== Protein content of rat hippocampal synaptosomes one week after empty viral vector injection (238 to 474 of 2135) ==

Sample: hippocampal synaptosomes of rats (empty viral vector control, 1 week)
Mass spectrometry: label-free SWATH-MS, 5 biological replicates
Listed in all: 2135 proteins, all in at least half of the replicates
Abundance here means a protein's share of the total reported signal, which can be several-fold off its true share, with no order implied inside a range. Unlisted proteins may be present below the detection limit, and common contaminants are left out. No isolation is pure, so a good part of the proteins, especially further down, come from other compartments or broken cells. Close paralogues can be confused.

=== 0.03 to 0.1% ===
A0A0G2K4Y7; A0A0G2K8Q8; A0A0G2QC06; A0A0H2UHS7; A0A0U1RVI9; A0A140TAA1; Acad9 (Complex I assembly factor ACAD9, mitochondrial); Acly (ATP-citrate synthase); Acot7 (Cytosolic acyl coenzyme A thioester hydrolase); Acsbg1 (Long-chain-fatty-acid--CoA ligase ACSBG1); Acsl6 (Long-chain-fatty-acid--CoA ligase); Actn2 (Actinin alpha 2); Actr3 (Actin-related protein 3); Add2 (Adducin 2).
Ak1 (Adenylate kinase isoenzyme 1); Ak4 (Adenylate kinase 4, mitochondrial); Alcam (CD166 antigen); Aldh1b1 (aldehyde dehydrogenase (NAD(+))); Aldh2 (aldehyde dehydrogenase (NAD(+))); Aldh6a1 (methylmalonate-semialdehyde dehydrogenase (CoA acylating)); Alg2 (Alpha-1,3/1,6-mannosyltransferase ALG2); Anks1b (Ankyrin repeat and sterile alpha motif domain containing 1B); Anxa5 (Annexin A5); Ap1b1 (AP complex subunit beta); Ap2s1 (AP-2 complex subunit sigma); Apoe (Apolipoprotein E); Apoo (MICOS complex subunit); Arhgdia (Rho GDP-dissociation inhibitor 1).
Arhgef2 (Rho guanine nucleotide exchange factor 2); Arpc1a (Actin-related protein 2/3 complex subunit 1A); Arpc2 (Arp2/3 complex 34 kDa subunit); Atad3a (ATPase family AAA domain-containing protein 3A); Atl1 (Atlastin-1); Atp1b2 (Sodium/potassium-transporting ATPase subunit beta); Atp2b4 (Plasma membrane calcium-transporting ATPase 4); Atp5mf (ATP synthase F(0) complex subunit f, mitochondrial); Atp6v1d (V-type proton ATPase subunit D); Atp8a1 (Phospholipid-transporting ATPase); Bcan (Brevican core protein); Bdh1 (D-beta-hydroxybutyrate dehydrogenase, mitochondrial); Bin1 (Myc box-dependent-interacting protein 1); Ca2 (Carbonic anhydrase 2).
Cacna2d1 (Calcium voltage-gated channel auxiliary subunit alpha2delta 1); Cadm3 (Cell adhesion molecule 3); Calr (Calreticulin); Cap1 (Adenylyl cyclase-associated protein 1); Cap2 (Adenylyl cyclase-associated protein 2); Capza2 (F-actin-capping protein subunit alpha-2); Capzb (F-actin-capping protein subunit beta); Cct5 (T-complex protein 1 subunit epsilon); Cct7 (T-complex protein 1 subunit eta); Cend1 (Cell cycle exit and neuronal differentiation protein 1); Cisd1 (CDGSH iron-sulfur domain-containing protein 1); Clasp2 (CLIP-associating protein 2); Clta (Clathrin light chain); Cltb (Clathrin light chain B).
Cntnap1 (Contactin-associated protein 1); Coro1a (Coronin-1A); Cox5a (Cytochrome c oxidase subunit 5A, mitochondrial); Cox7a2l (Cytochrome c oxidase subunit 7A2-like, mitochondrial); Cpe (Carboxypeptidase E); Cpne4 (Copine-4); Cpne7 (Copine-7); Crym (Ketimine reductase mu-crystallin); Ctnnb1 (Catenin beta 1); Cyb5r3 (NADH-cytochrome b5 reductase 3); D4AE00; Dbn1 (Drebrin); Dctn2 (Dynactin subunit 2); Ddx1 (ATP-dependent RNA helicase DDX1).
Dlg2 (Disks large homolog 2); Dlg3 (Discs large MAGUK scaffold protein 3); Dnajc6 (Auxilin); Dpysl3 (Dihydropyrimidinase-related protein 3); Dpysl5 (Dihydropyrimidinase-related protein 5); E9PSV5; Echs1 (Enoyl-CoA hydratase, mitochondrial); Eef1b2 (Elongation factor 1-beta); Eef1g (Elongation factor 1-gamma); Ehd3 (EH domain-containing protein 3); Epb41l1 (Erythrocyte membrane protein band 4.1-like 1); Epb41l2 (Erythrocyte membrane protein band 4.1-like 2); Erc2 (ERC protein 2); Erp29 (Endoplasmic reticulum resident protein 29).
ES1 (ES1 protein homolog, mitochondrial); Etfa (Electron transfer flavoprotein subunit alpha, mitochondrial); Etfb (Electron transfer flavoprotein subunit beta); Etfdh (Electron transfer flavoprotein-ubiquinone oxidoreductase); F1LPS8; F1LQS3; F1LS53; Flot1 (Flotillin-1); Flot2 (Flotillin-2); Gad2 (Glutamate decarboxylase 2); Ganab (Glucosidase II alpha subunit); Gcn1 (Stalled ribosome sensor GCN1); Gdap1 (Ganglioside-induced differentiation-associated protein 1); Gdap1l1 (Ganglioside-induced differentiation-associated protein 1-like 1).
Gdi2 (Rab GDP dissociation inhibitor beta); Git1 (GIT ArfGAP 1); Gja1 (Gap junction alpha-1 protein); Glo1 (Lactoylglutathione lyase); Gls (Glutaminase kidney isoform, mitochondrial); Gna11 (Guanine nucleotide-binding protein subunit alpha); Gnai1 (Guanine nucleotide-binding protein G(i) subunit alpha-1); Gnai2 (Guanine nucleotide-binding protein G(i) subunit alpha-2); Gria1 (Glutamate receptor 1); Grin1 (Glutamate receptor ionotropic, NMDA 1); Gstm1 (Glutathione S-transferase Mu 1); Hapln1 (Hyaluronan and proteoglycan link protein 1); HBB2 (Hemoglobin subunit beta-2); Hibadh (3-hydroxyisobutyrate dehydrogenase, mitochondrial).
Hnrnpk (Heterogeneous nuclear ribonucleoprotein K); Homer1 (Homer protein homolog 1); Hpca (Neuron-specific calcium-binding protein hippocalcin); Hsd17b10 (3-hydroxyacyl-CoA dehydrogenase type-2); Hspa4 (Heat shock 70 kDa protein 4); Hyou1 (Hypoxia up-regulated protein 1); Iars2 (Isoleucine--tRNA ligase, mitochondrial); Ivd (Isovaleryl-CoA dehydrogenase, mitochondrial); Kpnb1 (Importin subunit beta-1); Lancl1 (Glutathione S-transferase LANCL1); Lgi1 (Leucine-rich glioma-inactivated protein 1); LOC100361259 (60S ribosomal protein L13); Lonp1 (Lon protease homolog, mitochondrial); Lrpprc (Leucine-rich PPR motif-containing protein, mitochondrial).
Lrrc59 (Leucine-rich repeat-containing protein 59); Lsamp (Limbic system-associated membrane protein); M0R3V7; Maob (Amine oxidase [flavin-containing] B); Map1b (Microtubule-associated protein 1B); Map4 (Microtubule-associated protein); Mapk1 (Mitogen-activated protein kinase 1); Mcu (Calcium uniporter protein); Mpp2 (MAGUK p55 subfamily member 2); Mtch1 (Mitochondrial carrier homolog 1); Mthfd1l (Monofunctional C1-tetrahydrofolate synthase, mitochondrial); Napg (Gamma-soluble NSF attachment protein); Ncan (Neurocan core protein); Ndrg2 (Protein NDRG2).
Ndufa12 (NADH dehydrogenase [ubiquinone] 1 alpha subcomplex subunit 12); Ndufa5 (NADH dehydrogenase [ubiquinone] 1 alpha subcomplex subunit 5); Ndufa7 (NADH dehydrogenase [ubiquinone] 1 alpha subcomplex subunit 7); Ndufa8 (NADH dehydrogenase [ubiquinone] 1 alpha subcomplex subunit 8); Ndufb11 (NADH dehydrogenase [ubiquinone] 1 beta subcomplex subunit 11, mitochondrial); Ndufb4 (NADH dehydrogenase [ubiquinone] 1 beta subcomplex subunit 4); Ndufb5 (NADH dehydrogenase [ubiquinone] 1 beta subcomplex subunit 5, mitochondrial); Ndufs4 (NADH dehydrogenase [ubiquinone] iron-sulfur protein 4, mitochondrial); Ndufs8 (NADH dehydrogenase [ubiquinone] iron-sulfur protein 8, mitochondrial); Necap1 (Adaptin ear-binding coat-associated protein 1); Nipsnap1 (Nipsnap homolog 1); Nipsnap2 (Glioblastoma amplified sequence); Nnt (NAD(P) transhydrogenase, mitochondrial); Nptx1 (Neuronal pentraxin-1).
Nptxr (Neuronal pentraxin receptor); Oat (Ornithine aminotransferase, mitochondrial); Omg (Oligodendrocyte-myelin glycoprotein); Otub1 (Ubiquitin thioesterase OTUB1); Oxct1 (Succinyl-CoA:3-ketoacid coenzyme A transferase 1, mitochondrial); Oxr1 (Oxidation resistance protein 1); P4hb (Protein disulfide-isomerase); Pabpc1 (Polyadenylate-binding protein 1); Palm (Paralemmin-1); Park7 (Parkinson disease protein 7 homolog); Pcdh1 (Protocadherin 1); Pck2 (Phosphoenolpyruvate carboxykinase [GTP], mitochondrial); Pcyox1 (Prenylcysteine oxidase 1); Pdhx (Dihydrolipoamide acetyltransferase component of pyruvate dehydrogenase complex).
Pdia6 (Protein disulfide-isomerase A6); Pebp1 (Phosphatidylethanolamine-binding protein 1); Pgam1 (Phosphoglycerate mutase 1); Phgdh (D-3-phosphoglycerate dehydrogenase); Plcb1 (1-phosphatidylinositol 4,5-bisphosphate phosphodiesterase beta-1); Ppib (Peptidyl-prolyl cis-trans isomerase B); Prdx1l1 (Peroxiredoxin-1); Prdx2 (Peroxiredoxin-2); Prdx3 (Thioredoxin-dependent peroxide reductase, mitochondrial); Prdx6 (Peroxiredoxin-6); Prkca (Protein kinase C); Psd (Pleckstrin and Sec7 domain containing); Ptprz1 (Receptor-type tyrosine-protein phosphatase zeta); Pygm (Alpha-1,4 glucan phosphorylase).
Q5U328; Q6IMX4; Qdpr (Dihydropteridine reductase); Rab10 (small monomeric GTPase); Rab11b (Ras-related protein Rab-11B); Rab1A (Ras-related protein Rab-1A); Rab3a (Ras-related protein Rab-3A); Rac1 (Ras-related C3 botulinum toxin substrate 1); Rap1gds1 (Rap1 GTPase-GDP dissociation stimulator 1); Rasal1 (RAS protein activator like 1); Rhob (Rho-related GTP-binding protein RhoB); Rpl10a (Large ribosomal subunit protein uL1); Rpl4 (Large ribosomal subunit protein uL4); Rpl7 (Large ribosomal subunit protein uL30).
Rpl7a (60S ribosomal protein L7a); Rplp0 (Large ribosomal subunit protein uL10); Rpn1 (Dolichyl-diphosphooligosaccharide--protein glycosyltransferase subunit 1); Rps13l1 (Small ribosomal subunit protein uS15); Rps16 (Small ribosomal subunit protein uS9); Rps18l5 (Small ribosomal subunit protein uS13); Rps3a (Small ribosomal subunit protein eS1); Rps4x (40S ribosomal protein S4); Rps7 (Small ribosomal subunit protein eS7); Rps9 (Small ribosomal subunit protein uS4); Rpsa (Small ribosomal subunit protein uS2); Samm50 (Sorting and assembly machinery component 50 homolog); Scamp5 (Secretory carrier-associated membrane protein); Sec22b (Vesicle-trafficking protein SEC22b).
Septin11 (Septin); Septin3 (Neuronal-specific septin-3); Septin8 (Septin); Sfxn5 (Sideroflexin-5); Sgip1 (SH3-containing GRB2-like protein 3-interacting protein 1); Sh3gl2 (Endophilin-A1); Sirt2 (NAD-dependent protein deacetylase); Slc17a7 (Vesicular glutamate transporter 1); Slc4a4 (Anion exchange protein); Slc6a1 (Sodium- and chloride-dependent GABA transporter 1); Slc6a11 (Sodium- and chloride-dependent GABA transporter 3); Slc6a17 (Sodium-dependent neutral amino acid transporter SLC6A17); Snd1 (Staphylococcal nuclease domain-containing protein 1); Sptbn2 (Spectrin beta chain).
Stip1 (Stress-induced-phosphoprotein 1); Stx1a (Syntaxin-1A); Stxbp5 (Syntaxin-binding protein 5); Sv2b (Synaptic vesicle glycoprotein 2B); Syngr3 (Synaptogyrin 3); Trap1 (Heat shock protein 75 kDa, mitochondrial); Uba1 (Ubiquitin-like modifier-activating enzyme 1); Usp5 (Ubiquitin carboxyl-terminal hydrolase); Vamp2 (Vesicle-associated membrane protein 2); Vapa (Vesicle-associated membrane protein-associated protein A); Wasf1 (Actin-binding protein WASF1); Wdr7 (WD repeat-containing protein 7); Wfs1 (Wolframin ER transmembrane glycoprotein).